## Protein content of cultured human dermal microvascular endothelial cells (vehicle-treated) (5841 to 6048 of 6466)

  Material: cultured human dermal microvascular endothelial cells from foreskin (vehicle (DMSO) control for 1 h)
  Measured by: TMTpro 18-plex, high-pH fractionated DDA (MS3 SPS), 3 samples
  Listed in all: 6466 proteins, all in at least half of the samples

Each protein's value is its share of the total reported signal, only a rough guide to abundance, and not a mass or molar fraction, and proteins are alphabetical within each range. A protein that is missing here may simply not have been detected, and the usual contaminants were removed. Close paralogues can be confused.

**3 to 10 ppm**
Symbol,Protein
ADGRG6,Adhesion G-protein coupled receptor G6
AFF4,AF4/FMR2 family member 4
AGPAT1,1-acyl-sn-glycerol-3-phosphate acyltransferase alpha
AIFM2,Ferroptosis suppressor protein 1
ALG9,"Alpha-1,2-mannosyltransferase ALG9"
ALKBH3,Alpha-ketoglutarate-dependent dioxygenase alkB homolog 3
AMOTL2,Angiomotin-like protein 2
ANKRD46,Ankyrin repeat domain-containing protein 46
AP1AR,AP-1 complex-associated regulatory protein
AP1S3,AP-1 complex subunit sigma-3
APC,Adenomatous polyposis coli protein
ARL6IP1,ADP-ribosylation factor-like protein 6-interacting protein 1
ATAD2,ATPase family AAA domain-containing protein 2
ATRN,Attractin
AUH,"Methylglutaconyl-CoA hydratase, mitochondrial"
BAZ2A,Bromodomain adjacent to zinc finger domain protein 2A
BBLN,Bublin coiled-coil protein
BCL7A,B-cell CLL/lymphoma 7 protein family member A
BLOC1S3,Biogenesis of lysosome-related organelles complex 1 subunit 3
BMP6,Bone morphogenetic protein 6
BOK,Bcl-2-related ovarian killer protein
BOLA1,BolA-like protein 1
BORCS5,BLOC-1-related complex subunit 5
C19orf47,Uncharacterized protein C19orf47
C5orf24,UPF0461 protein C5orf24
CABLES1,CDK5 and ABL1 enzyme substrate 1
CARNMT1,Carnosine N-methyltransferase
CCDC71L,Coiled-coil domain-containing protein 71L
CDK2AP1,Cyclin-dependent kinase 2-associated protein 1
CENPE,Centromere-associated protein E
CEP128,Centrosomal protein of 128 kDa
CEP97,Centrosomal protein of 97 kDa
CHTF18,Chromosome transmission fidelity protein 18 homolog
CLEC16A,Protein CLEC16A
CNNM4,Metal transporter CNNM4
COL12A1,Collagen alpha-1(XII) chain
COPRS,Coordinator of PRMT5 and differentiation stimulator
CUEDC2,CUE domain-containing protein 2
CWC25,Pre-mRNA-splicing factor CWC25 homolog
CXXC1,CXXC-type zinc finger protein 1
DAGLB,Diacylglycerol lipase-beta
DGKH,Diacylglycerol kinase eta
DHRSX,Polyprenol dehydrogenase
DNAJB9,DnaJ homolog subfamily B member 9
DPH2,2-(3-amino-3-carboxypropyl)histidine synthase subunit 2
DSCC1,Sister chromatid cohesion protein DCC1
E2F4,Transcription factor E2F4
E4F1,Transcription factor E4F1
EDEM2,ER degradation-enhancing alpha-mannosidase-like protein 2
EIF1AX,"Eukaryotic translation initiation factor 1A, X-chromosomal"
EP300,Histone acetyltransferase p300
ERCC6,Chimeric ERCC6-PGBD3 protein
ERI3,ERI1 exoribonuclease 3
EXOSC1,Exosome complex component CSL4
EXOSC3,Exosome complex component RRP40
FAM120C,Constitutive coactivator of PPAR-gamma-like protein 2
FBXO44,F-box only protein 44
FBXW9,F-box/WD repeat-containing protein 9
FCSK,L-fucose kinase
FGD6,"FYVE, RhoGEF and PH domain-containing protein 6"
FGFR1,Fibroblast growth factor receptor 1
FMNL1,Formin-like protein 1
FOXG1,Forkhead box protein G1
FOXP4,Forkhead box protein P4
GDPD1,Lysophospholipase D GDPD1
GGA3,ADP-ribosylation factor-binding protein GGA3
GIMAP6,GTPase IMAP family member 6
GIPC3,PDZ domain-containing protein GIPC3
GMEB2,Glucocorticoid modulatory element-binding protein 2
GORAB,RAB6-interacting golgin
GRAMD4,GRAM domain-containing protein 4
GTPBP3,"5-taurinomethyluridine-[tRNA] synthase subunit GTPB3, mitochondrial"
HEG1,Protein HEG homolog 1
HEXIM1,Protein HEXIM1
IFIH1,Interferon-induced helicase C domain-containing protein 1
IFT172,Intraflagellar transport protein 172 homolog
IL16,Pro-interleukin-16
IL32,Interleukin-32
KCNN3,Small conductance calcium-activated potassium channel protein 3
KCTD21,BTB/POZ domain-containing protein KCTD21
KDM3A,Lysine-specific demethylase 3A
KEAP1,Kelch-like ECH-associated protein 1
KIFC1,Kinesin-like protein KIFC1
KMT2D,Histone-lysine N-methyltransferase 2D
LDB2,LIM domain-binding protein 2
LLPH,Protein LLP homolog
LYRM9,LYR motif-containing protein 9
MAP1A,Microtubule-associated protein 1A
MAP2K5,Dual specificity mitogen-activated protein kinase kinase 5
MAP2K7,Dual specificity mitogen-activated protein kinase kinase 7
MARF1,Meiosis regulator and mRNA stability factor 1
MDFIC,MyoD family inhibitor domain-containing protein
MED14,Mediator of RNA polymerase II transcription subunit 14
MEF2D,Myocyte-specific enhancer factor 2D
MEOX2,Homeobox protein MOX-2
METTL18,Histidine protein methyltransferase 1 homolog
MKNK2,MAP kinase-interacting serine/threonine-protein kinase 2
MPV17,Mitochondrial inner membrane protein Mpv17
MTG2,Mitochondrial ribosome-associated GTPase 2
MYADM,Myeloid-associated differentiation marker
NAA80,N-alpha-acetyltransferase 80
NEK6,Serine/threonine-protein kinase Nek6
NFXL1,NF-X1-type zinc finger protein NFXL1
NIP7,60S ribosome subunit biogenesis protein NIP7 homolog
NIT1,Deaminated glutathione amidase
NKIRAS2,NF-kappa-B inhibitor-interacting Ras-like protein 2
NRF1,Nuclear respiratory factor 1
NSA2,Ribosome biogenesis protein NSA2 homolog
NUMBL,Numb-like protein
PAN3,PAN2-PAN3 deadenylation complex subunit PAN3
PDF,"Peptide deformylase, mitochondrial"
PDZD8,PDZ domain-containing protein 8
PGAP1,GPI inositol-deacylase
PHKA2,"Phosphorylase b kinase regulatory subunit alpha, liver isoform"
PINX1,PIN2/TERF1-interacting telomerase inhibitor 1
PIP5K1A,Phosphatidylinositol 4-phosphate 5-kinase type-1 alpha
PLEKHG5,Pleckstrin homology domain-containing family G member 5
PLPP3,Phospholipid phosphatase 3
PLTP,Phospholipid transfer protein
PMS2,Mismatch repair endonuclease PMS2
POLR2M,DNA-directed RNA polymerase II subunit GRINL1A
POP4,Ribonuclease P protein subunit p29
PPIG,Peptidyl-prolyl cis-trans isomerase G
PPP2R3C,Serine/threonine-protein phosphatase 2A regulatory subunit B'' subunit gamma
PPP2R5C,Serine/threonine-protein phosphatase 2A 56 kDa regulatory subunit gamma isoform
PRKCE,Protein kinase C epsilon type
PRKCI,Protein kinase C iota type
PRKCZ,Protein kinase C zeta type
PRKD3,Serine/threonine-protein kinase D3
PRMT6,Protein arginine N-methyltransferase 6
PRMT9,Protein arginine N-methyltransferase 9
PWWP2A,PWWP domain-containing protein 2A
RAB28,Ras-related protein Rab-28
RAB29,Ras-related protein Rab-7L1
RAD51D,DNA repair protein RAD51 homolog 4
RANGRF,Ran guanine nucleotide release factor
RAP2A,Ras-related protein Rap-2a
RASSF8,Ras association domain-containing protein 8
REEP3,Receptor expression-enhancing protein 3
REPS2,RalBP1-associated Eps domain-containing protein 2
RIOK3,Serine/threonine-protein kinase RIO3
RNF126,E3 ubiquitin-protein ligase RNF126
RNF138,E3 ubiquitin-protein ligase RNF138
RNF169,E3 ubiquitin-protein ligase RNF169
RPP38,Ribonuclease P protein subunit p38
RPS19BP1,Active regulator of SIRT1
RPUSD3,Mitochondrial mRNA pseudouridine synthase RPUSD3
RSL24D1,Probable ribosome biogenesis protein RLP24
RTKN,Rhotekin
RUNDC1,RUN domain-containing protein 1
SAMD4A,Protein Smaug homolog 1
SDHAF4,"Succinate dehydrogenase assembly factor 4, mitochondrial"
SFT2D3,Vesicle transport protein SFT2C
SHARPIN,Sharpin
SIGMAR1,Sigma non-opioid intracellular receptor 1
SLC39A11,Zinc transporter ZIP11
SLC7A11,Cystine/glutamate transporter
SMAD4,Mothers against decapentaplegic homolog 4
SNX24,Sorting nexin-24
SQLE,Squalene monooxygenase
SRPX2,Sushi repeat-containing protein SRPX2
SSH2,Protein phosphatase Slingshot homolog 2
STARD7,"StAR-related lipid transfer protein 7, mitochondrial"
STRBP,Spermatid perinuclear RNA-binding protein
TAF4,Transcription initiation factor TFIID subunit 4
TBC1D22B,TBC1 domain family member 22B
TCP11L2,T-complex protein 11-like protein 2
TECPR2,Tectonin beta-propeller repeat-containing protein 2
TIMM10B,Mitochondrial import inner membrane translocase subunit Tim10 B
TIMM9,Mitochondrial import inner membrane translocase subunit Tim9
TK2,"Thymidine kinase 2, mitochondrial"
TMEM160,Transmembrane protein 160
TMEM209,Transmembrane protein 209
TMEM63B,Mechanosensitive cation channel TMEM63B
TMLHE,"Trimethyllysine dioxygenase, mitochondrial"
TNC,Tenascin
TOPBP1,DNA topoisomerase 2-binding protein 1
TOR2A,Torsin-2A
TPCN1,Two pore channel protein 1
TRAPPC10,Trafficking protein particle complex subunit 10
TRAPPC6A,Trafficking protein particle complex subunit 6A
TRIM41,E3 ubiquitin-protein ligase TRIM41
TRMT112,Multifunctional methyltransferase subunit TRM112-like protein
TRNAU1AP,tRNA selenocysteine 1-associated protein 1
TSC22D1,TSC22 domain family protein 1
TSEN34,tRNA-splicing endonuclease subunit Sen34
TSPAN6,Tetraspanin-6
TSPYL5,Testis-specific Y-encoded-like protein 5
TTF2,Transcription termination factor 2
TTN,Titin
TXNDC11,Thioredoxin domain-containing protein 11
UBE2Q2,Ubiquitin-conjugating enzyme E2 Q2
UNC119B,Protein unc-119 homolog B
USHBP1,Harmonin-binding protein USHBP1
UTP23,rRNA-processing protein UTP23 homolog
VGLL4,Transcription cofactor vestigial-like protein 4
VSIR,V-type immunoglobulin domain-containing suppressor of T-cell activation
WASF3,Actin-binding protein WASF3
WDR20,WD repeat-containing protein 20
WDR73,Integrator complex assembly factor WDR73
WRAP53,Telomerase Cajal body protein 1
YOD1,Ubiquitin thioesterase OTU1
ZBTB8OS,Protein archease
ZFYVE9,Zinc finger FYVE domain-containing protein 9
ZNF24,Zinc finger protein 24
ZNF512B,Zinc finger protein 512B
ZNF573,Zinc finger protein 573
ZZZ3,ZZ-type zinc finger-containing protein 3